**Sus scrofa TERB1 NEDD8-activating enzyme E1 regulatory subunit [A0A5G2R3T5]**

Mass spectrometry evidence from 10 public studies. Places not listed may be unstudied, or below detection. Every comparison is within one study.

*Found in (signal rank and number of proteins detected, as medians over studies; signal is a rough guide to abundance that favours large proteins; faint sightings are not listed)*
  blood plasma | no. 570 of 1000 (1 study)
  pancreas | no. 1700 of 6000 (1 study)
  skeletal muscle | no. 1200 of 3000 (1 study)
  longissimus dorsi muscle | no. 1600 of 5100 (1 study)
  breast | no. 1100 of 2200 (1 study)
  endometrium | no. 1700 of 5100 (1 study)
  liver | no. 2100 of 5600 (1 study)
  artery | no. 1400 of 2100 (1 study)
  heart left ventricle | no. 1900 of 3500 (1 study)
  distal colon | no. 1900 of 3200 (1 study)
  stomach pylorus | no. 1900 of 3000 (1 study)
  lung | no. 2600 of 4600 (1 study)
  ileum | no. 2300 of 3300 (1 study)

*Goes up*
  6 months vs 0 months old, large-body Lijiang pigs — longissimus dorsi muscle of large-body Lijiang pigs — 1.6-fold (n=3)
  6 months vs 0 months old, small-body Lijiang pigs — longissimus dorsi muscle of small-body Lijiang pigs — 1.9-fold (n=3)